# Cell-surface glycoproteins of CD138+ plasma cells from a human multiple myeloma patient (1 to 202 of 2024)

Malignant plasma cells were enriched by CD138 magnetic selection from a multiple myeloma patient sample. Their surface glycoproteins were then labelled on live cells, captured on streptavidin-type beads and digested on-bead in a miniaturized one-pot tip protocol. This surface capture approach is used to find candidate targets for antibody and CAR-T therapies, such as CD38 and CD48.

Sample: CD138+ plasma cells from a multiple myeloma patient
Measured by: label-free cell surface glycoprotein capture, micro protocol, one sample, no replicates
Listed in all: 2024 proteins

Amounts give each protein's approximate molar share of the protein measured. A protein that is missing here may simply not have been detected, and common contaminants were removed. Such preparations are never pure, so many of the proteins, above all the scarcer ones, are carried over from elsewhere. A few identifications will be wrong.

rank	gene	protein	amount (%)	annotated_in
1	IGHG1	Immunoglobulin heavy constant gamma 1	6.7	secreted and cell membrane
2	IGKC	Immunoglobulin kappa constant	5.9	secreted and cell membrane
3	HSPA5	Endoplasmic reticulum chaperone BiP	3.8	endoplasmic reticulum and melanosome
4	HSP90B1	Endoplasmin	3.5	endoplasmic reticulum and sarcoplasmic reticulum lumen
5	TXNDC5	Thioredoxin domain-containing protein 5	2.9	endoplasmic reticulum
6	CD38	ADP-ribosyl cyclase/cyclic ADP-ribose hydrolase 1	2	cell surface and membrane
7	THY1	Thy-1 membrane glycoprotein	1.9	cell membrane
8	HLA-A	HLA class I histocompatibility antigen, A alpha chain	1.8	cell membrane and endoplasmic reticulum
9	HLA-B	HLA class I histocompatibility antigen, B alpha chain	1.6	cell membrane and endoplasmic reticulum
10	CD44	CD44 antigen	1.2	cell membrane and cell projection
11	CD48	CD48 antigen	1.1	cell membrane and membrane raft
12	ATP1B3	Sodium/potassium-transporting ATPase subunit beta-3	1	apical cell membrane and basolateral cell membrane
13	B2M	Beta-2-microglobulin	0.97	secreted and cell surface
14	RPN1	Dolichyl-diphosphooligosaccharide--protein glycosyltransferase subunit 1	0.91	endoplasmic reticulum and melanosome
15	LMAN2	Vesicular integral-membrane protein VIP36	0.89	endoplasmic reticulum and Golgi
16	IGKV2D-40	Immunoglobulin kappa variable 2D-40	0.8	secreted and cell membrane
17	H4C1	Histone H4	0.77	nucleus and chromosome
18	CD59	CD59 glycoprotein	0.76	cell membrane and secreted
19	ATP5F1A	ATP synthase F(1) complex subunit alpha, mitochondrial	0.72	mitochondrion and cell membrane
20	SLC25A6	ADP/ATP translocase 3	0.69	mitochondrion and membrane
21	SLC3A2	Amino acid transporter heavy chain SLC3A2	0.68	apical cell membrane and cell membrane
22	SURF4	Surfeit locus protein 4	0.67	endoplasmic reticulum and Golgi
23	BSG	Basigin	0.67	melanosome and cell membrane
24	H2BC21/H2BC3/H2BC17/…	Histone H2B type 2-E	0.65	nucleus and chromosome
25	JCHAIN	Immunoglobulin J chain	0.64	secreted
26	FKBP2	Peptidyl-prolyl cis-trans isomerase FKBP2	0.63	endoplasmic reticulum
27	PDIA3	Protein disulfide-isomerase A3	0.6	endoplasmic reticulum and melanosome
28	RPL38	Large ribosomal subunit protein eL38	0.58	cytoplasm
29	UQCRC2	Cytochrome b-c1 complex subunit 2, mitochondrial	0.56	mitochondrion
30	MZB1	Marginal zone B- and B1-cell-specific protein	0.47	endoplasmic reticulum and secreted
31	SPCS3	Signal peptidase complex subunit 3	0.47	endoplasmic reticulum
32	SLC2A5	Solute carrier family 2, facilitated glucose transporter member 5	0.46	apical cell membrane and cell membrane
33	DDOST	Dolichyl-diphosphooligosaccharide--protein glycosyltransferase 48 kDa subunit	0.45	endoplasmic reticulum
34	P4HB	Protein disulfide-isomerase	0.45	endoplasmic reticulum and melanosome
35	ACTG1/ACTB	Actin, cytoplasmic 2	0.44	cytoplasm and cytoskeleton
36	LMAN1	Protein ERGIC-53	0.43	endoplasmic reticulum and Golgi
37	RPN2	Dolichyl-diphosphooligosaccharide--protein glycosyltransferase subunit 2	0.43	endoplasmic reticulum
38	TUBB4B	Tubulin beta-4B chain	0.42	cytoplasm and cytoskeleton
39	STT3A	Dolichyl-diphosphooligosaccharide--protein glycosyltransferase subunit STT3A	0.42	endoplasmic reticulum
40	ATP1A1	Sodium/potassium-transporting ATPase subunit alpha-1	0.42	cell membrane and basolateral cell membrane
41	TUFM	Elongation factor Tu, mitochondrial	0.39	mitochondrion
42	VIM	Vimentin	0.38	cytoplasm and cytoskeleton
43	H2AC14/H2AC12/H2AJ/…	Histone H2A type 1-J	0.37	nucleus and chromosome
44	TMEM258	Dolichyl-diphosphooligosaccharide--protein glycosyltransferase subunit TMEM258	0.37	membrane and endoplasmic reticulum
45	RPL10	Large ribosomal subunit protein uL16	0.36	cytoplasm
46	GANAB	Neutral alpha-glucosidase AB	0.36	endoplasmic reticulum and Golgi
47	ATP5F1C	ATP synthase F(1) complex subunit gamma, mitochondrial	0.35	mitochondrion
48	ICAM1	Intercellular adhesion molecule 1	0.35	membrane
49	SLC1A5	Neutral amino acid transporter B(0)	0.35	cell membrane and melanosome
50	SPCS2	Signal peptidase complex subunit 2	0.34	endoplasmic reticulum
51	RPL23	Large ribosomal subunit protein uL14	0.34	cytoplasm
52	ATP5F1B	ATP synthase F(1) complex subunit beta, mitochondrial	0.33	mitochondrion
53	RPS27L	Ribosomal protein eS27-like	0.33	
54	HSPD1	60 kDa heat shock protein, mitochondrial	0.33	mitochondrion
55	EEF1A1P5/EEF1A1	Putative elongation factor 1-alpha-like 3	0.33	cytoplasm
56	TUBA1B	Tubulin alpha-1B chain	0.32	cytoplasm and cytoskeleton
57	RPL13	Large ribosomal subunit protein eL13	0.32	cytoplasm
58	ATP5MG	ATP synthase F(0) complex subunit g, mitochondrial	0.32	mitochondrion
59	RPS14	Small ribosomal subunit protein uS11	0.31	cytoplasm and nucleus
60	RPS9	Small ribosomal subunit protein uS4	0.3	cytoplasm and nucleus
61	HLA-C	HLA class I histocompatibility antigen, C alpha chain	0.3	cell membrane and endoplasmic reticulum
62	VDAC2	Non-selective voltage-gated ion channel VDAC2	0.3	mitochondrion and membrane
63	CYC1	Cytochrome c1, heme protein, mitochondrial	0.28	mitochondrion
64	SSR4	Translocon-associated protein subunit delta	0.28	endoplasmic reticulum
65	RAN	GTP-binding nuclear protein Ran	0.28	nucleus and cytoplasm
66	RPS3	Small ribosomal subunit protein uS3	0.28	cytoplasm and nucleus
67	PDIA6	Protein disulfide-isomerase A6	0.28	endoplasmic reticulum and cell membrane
68	CANX	Calnexin	0.27	endoplasmic reticulum and mitochondrion
69	SLC25A3	Solute carrier family 25 member 3	0.27	mitochondrion
70	CD69	Early activation antigen CD69	0.27	cell membrane
71	DNAJB11	DnaJ homolog subfamily B member 11	0.26	endoplasmic reticulum
72	RPS15A	Small ribosomal subunit protein uS8	0.26	cytoplasm and nucleus
73	RPS11	Small ribosomal subunit protein uS17	0.26	cytoplasm and nucleus
74	PPIA	Peptidyl-prolyl cis-trans isomerase A	0.26	cytoplasm and secreted
75	HYOU1	Hypoxia up-regulated protein 1	0.25	endoplasmic reticulum
76	GLUD1/GLUD2	Glutamate dehydrogenase 1, mitochondrial	0.25	mitochondrion and endoplasmic reticulum
77	RPL4	Large ribosomal subunit protein uL4	0.25	cytoplasm
78	RAC2	Ras-related C3 botulinum toxin substrate 2	0.24	cytoplasm
79	SEC11C	Signal peptidase complex catalytic subunit SEC11C	0.24	endoplasmic reticulum
80	MDH2	Malate dehydrogenase, mitochondrial	0.24	mitochondrion
81	IDH2	Isocitrate dehydrogenase [NADP], mitochondrial	0.24	mitochondrion
82	PHB2	Prohibitin-2	0.23	mitochondrion and cytoplasm
83	RPL11	Large ribosomal subunit protein uL5	0.23	nucleus and nucleolus
84	TECR	Very-long-chain enoyl-CoA reductase	0.23	endoplasmic reticulum
85	H3C15/H3-4/H3-3A	Histone H3.2	0.22	nucleus and chromosome
86	BST2	Bone marrow stromal antigen 2	0.21	Golgi and cell membrane
87	SLC25A5	ADP/ATP translocase 2	0.21	mitochondrion and membrane
88	RPL21	Large ribosomal subunit protein eL21	0.21	cytoplasm and cytosol
89	RPL7	Large ribosomal subunit protein uL30	0.21	cytoplasm
90	SPCS1	Signal peptidase complex subunit 1	0.21	endoplasmic reticulum
91	PCCB	Propionyl-CoA carboxylase beta chain, mitochondrial	0.21	mitochondrion
92	ECH1	Delta(3,5)-Delta(2,4)-dienoyl-CoA isomerase, mitochondrial	0.21	mitochondrion and peroxisome
93	PRDX4	Peroxiredoxin-4	0.2	cytoplasm and endoplasmic reticulum
94	RPL27A	Large ribosomal subunit protein uL15	0.2	cytoplasm
95	SDF2L1	Stromal cell-derived factor 2-like protein 1	0.19	endoplasmic reticulum
96	ATP1B1	Sodium/potassium-transporting ATPase subunit beta-1	0.19	cell membrane and apical cell membrane
97	CALU	Calumenin	0.19	endoplasmic reticulum and Golgi
98	MTCH2	Mitochondrial carrier homolog 2	0.19	mitochondrion
99	RPL28	Large ribosomal subunit protein eL28	0.19	cytoplasm
100	TMED10	Transmembrane emp24 domain-containing protein 10	0.19	endoplasmic reticulum and Golgi
101	NOMO2/NOMO3	BOS complex subunit NOMO2	0.19	endoplasmic reticulum
102	NDUFA5	NADH dehydrogenase [ubiquinone] 1 alpha subcomplex subunit 5	0.18	mitochondrion
103	PHB1	Prohibitin 1	0.18	mitochondrion and nucleus
104	RPL26/RPL26L1	Large ribosomal subunit protein uL24	0.18	cytoplasm
105	PRKCSH	Glucosidase 2 subunit beta	0.18	endoplasmic reticulum
106	SLAMF7	SLAM family member 7	0.17	membrane
107	RPL24	Large ribosomal subunit protein eL24	0.17	cytoplasm
108	GNAI2	Guanine nucleotide-binding protein G(i) subunit alpha-2	0.17	cytoplasm and cytoskeleton
109	SLC7A5	Large neutral amino acids transporter small subunit 1	0.17	apical cell membrane and cell membrane
110	NPM1	Nucleophosmin	0.17	nucleus and nucleolus
111	RRBP1	Ribosome-binding protein 1	0.17	endoplasmic reticulum
112	HM13	Signal peptide peptidase	0.17	endoplasmic reticulum and membrane
113	ERP44	Endoplasmic reticulum resident protein 44	0.17	endoplasmic reticulum
114	NCLN	BOS complex subunit NCLN	0.17	endoplasmic reticulum
115	SEL1L	Protein sel-1 homolog 1	0.17	endoplasmic reticulum
116	SEC61A1	Protein transport protein Sec61 subunit alpha isoform 1	0.16	endoplasmic reticulum
117	RPL19	Large ribosomal subunit protein eL19	0.16	cytoplasm
118	FAM3C	Protein FAM3C	0.16	secreted and cytoplasmic vesicle
119	PCCA	Propionyl-CoA carboxylase alpha chain, mitochondrial	0.16	mitochondrion
120	STT3B	Dolichyl-diphosphooligosaccharide--protein glycosyltransferase subunit STT3B	0.16	endoplasmic reticulum
121	ST6GAL1	Beta-galactoside alpha-2,6-sialyltransferase 1	0.16	Golgi and secreted
122	ICAM3	Intercellular adhesion molecule 3	0.16	membrane
123	EVI2B	Protein EVI2B	0.16	membrane
124	TFRC	Transferrin receptor protein 1	0.15	cell membrane and melanosome
125	HSPE1	10 kDa heat shock protein, mitochondrial	0.15	mitochondrion
126	HSPA9	Stress-70 protein, mitochondrial	0.15	mitochondrion and nucleus
127	HSD17B10	3-hydroxyacyl-CoA dehydrogenase type-2	0.15	mitochondrion
128	SLC25A11	Mitochondrial 2-oxoglutarate/malate carrier protein	0.15	mitochondrion
129	LRRC59	Leucine-rich repeat-containing protein 59	0.15	microsome membrane and endoplasmic reticulum
130	ADGRE5	Adhesion G protein-coupled receptor E5	0.15	cell membrane and secreted
131	RPS3A	Small ribosomal subunit protein eS1	0.14	cytoplasm and nucleus
132	RPL18	Large ribosomal subunit protein eL18	0.14	cytoplasm and cytosol
133	CALR	Calreticulin	0.14	endoplasmic reticulum and cytoplasm
134	RPS16	Small ribosomal subunit protein uS9	0.14	cytoplasm and nucleus
135	RPL17	Large ribosomal subunit protein uL22	0.13	cytoplasm
136	RPL9	Large ribosomal subunit protein uL6	0.13	cytoplasm
137	MT-CO2	Cytochrome c oxidase subunit 2	0.13	mitochondrion
138	RPS20	Small ribosomal subunit protein uS10	0.13	cytoplasm
139	SSR3	Translocon-associated protein subunit gamma	0.13	endoplasmic reticulum
140	CLPTM1L	Lipid scramblase CLPTM1L	0.13	endoplasmic reticulum
141	SNRPD2	Small nuclear ribonucleoprotein Sm D2	0.13	cytoplasm and cytosol
142	SDF2	Stromal cell-derived factor 2	0.13	secreted
143	SLC31A1	High affinity copper uptake protein 1	0.13	cell membrane and early endosome membrane
144	TMED7	Transmembrane emp24 domain-containing protein 7	0.13	endoplasmic reticulum and Golgi
145	CD47	Leukocyte surface antigen CD47	0.13	cell membrane
146	MAGT1	Dolichyl-diphosphooligosaccharide--protein glycosyltransferase subunit MAGT1	0.13	cell membrane and endoplasmic reticulum
147	RPS2	Small ribosomal subunit protein uS5	0.12	cytoplasm and nucleus
148	FBL	rRNA 2'-O-methyltransferase fibrillarin	0.12	nucleus and nucleolus
149	TMED4	Transmembrane emp24 domain-containing protein 4	0.12	endoplasmic reticulum
150	RPL32	Large ribosomal subunit protein eL32	0.12	cytoplasm
151	RPL37A	Large ribosomal subunit protein eL43	0.12	cytoplasm
152	HSD17B12	Very-long-chain 3-oxoacyl-CoA reductase	0.11	endoplasmic reticulum
153	PARP1	Poly [ADP-ribose] polymerase 1	0.11	chromosome and nucleus
154	SDC1	Syndecan-1	0.11	membrane and secreted
155	RPL18A	Large ribosomal subunit protein eL20	0.11	cytoplasm
156	PECAM1	Platelet endothelial cell adhesion molecule	0.11	cell membrane and membrane raft
157	NOP56	Nucleolar protein 56	0.11	nucleus and nucleolus
158	TAPBP	Tapasin	0.11	endoplasmic reticulum
159	PPIB	Peptidyl-prolyl cis-trans isomerase B	0.11	virion and endoplasmic reticulum
160	LGALS1	Galectin-1	0.1	secreted and extracellular space
161	TMT1A	Thiol S-methyltransferase TMT1A	0.1	lipid droplet and endoplasmic reticulum
162	DPM1	Dolichol-phosphate mannosyltransferase subunit 1	0.1	endoplasmic reticulum
163	TM9SF3	Transmembrane 9 superfamily member 3	0.1	membrane
164	NIPSNAP1	Protein NipSnap homolog 1	0.1	mitochondrion
165	PDIA4	Protein disulfide-isomerase A4	0.1	endoplasmic reticulum and melanosome
166	MAN2A1	Alpha-mannosidase 2	0.1	Golgi
167	ERLEC1	Endoplasmic reticulum lectin 1	0.1	endoplasmic reticulum
168	ERGIC3	Endoplasmic reticulum-Golgi intermediate compartment protein 3	0.1	endoplasmic reticulum and Golgi
169	SLC25A20	Mitochondrial carnitine/acylcarnitine carrier protein	0.099	mitochondrion
170	SELPLG	P-selectin glycoprotein ligand 1	0.098	membrane
171	TMED9	Transmembrane emp24 domain-containing protein 9	0.094	endoplasmic reticulum and Golgi
172	PRDX3	Thioredoxin-dependent peroxide reductase, mitochondrial	0.094	mitochondrion and cytoplasm
173	APMAP	Adipocyte plasma membrane-associated protein	0.092	membrane
174	TMEM33	Transmembrane protein 33	0.091	endoplasmic reticulum and melanosome
175	RPL5	Large ribosomal subunit protein uL18	0.091	cytoplasm and nucleus
176	SNRPD1	Small nuclear ribonucleoprotein Sm D1	0.09	cytoplasm and cytosol
177	ATP5MF	ATP synthase F(0) complex subunit f, mitochondrial	0.09	mitochondrion
178	STOML2	Stomatin-like protein 2, mitochondrial	0.089	cell membrane and mitochondrion
179	HSPA8	Heat shock cognate 71 kDa protein	0.089	cytoplasm and melanosome
180	RPL7A	Large ribosomal subunit protein eL8	0.088	cytoplasm
181	RPS27A/UBA52/UBB/…	Ubiquitin-ribosomal protein eS31 fusion protein	0.088	cytoplasm and nucleus
182	SSR1	Translocon-associated protein subunit alpha	0.087	endoplasmic reticulum
183	MYDGF	Myeloid-derived growth factor	0.086	secreted and endoplasmic reticulum
184	MGST3	Glutathione S-transferase 3, mitochondrial	0.085	mitochondrion
185	HSP90AB1	Heat shock protein HSP 90-beta	0.084	cytoplasm and melanosome
186	NDUFS1	NADH-ubiquinone oxidoreductase 75 kDa subunit, mitochondrial	0.084	mitochondrion
187	RPS24	Small ribosomal subunit protein eS24	0.084	cytoplasm and nucleus
188	HBA1	Hemoglobin subunit alpha	0.084	
189	GNB1	Guanine nucleotide-binding protein G(I)/G(S)/G(T) subunit beta-1	0.083	
190	EEF2	Elongation factor 2	0.083	cytoplasm and nucleus
191	ERAP1	Endoplasmic reticulum aminopeptidase 1	0.08	endoplasmic reticulum
192	NME1	Nucleoside diphosphate kinase A	0.08	cytoplasm and nucleus
193	EEF1D	Elongation factor 1-delta	0.08	nucleus
194	NDUFS3	NADH dehydrogenase [ubiquinone] iron-sulfur protein 3, mitochondrial	0.079	mitochondrion
195	RPS23	Small ribosomal subunit protein uS12	0.079	cytoplasm and cytosol
196	NOP58	Nucleolar protein 58	0.079	nucleus and nucleolus
197	CHID1	Chitinase domain-containing protein 1	0.078	secreted and lysosome
198	LONP1	Lon protease homolog, mitochondrial	0.078	mitochondrion
199	HNRNPU	Heterogeneous nuclear ribonucleoprotein U	0.078	nucleus and chromosome
200	CKAP4	Cytoskeleton-associated protein 4	0.078	endoplasmic reticulum and cell membrane
201	MGAT1	Alpha-1,3-mannosyl-glycoprotein 2-beta-N-acetylglucosaminyltransferase	0.077	Golgi and cytoplasm
202	ATP5PD	ATP synthase peripheral stalk subunit d, mitochondrial	0.077	mitochondrion

Immunoglobulin heavy gamma and kappa chains rank highest, and the J chain is also present, as expected for antibody-secreting plasma cells. ER folding and N-glycosylation machinery (BiP, endoplasmin, TXNDC5, the oligosaccharyltransferase subunits) is also prominent, reflecting the large secretory ER of plasma cells and the capture of glycoproteins in transit. The myeloma antigens CD38 and ICAM1 and the candidate co-target CD48 are well represented, while histones, ribosomal and mitochondrial proteins show that some intracellular material is carried through the enrichment. Values are each protein's share of the summed molar signal, not absolute amounts.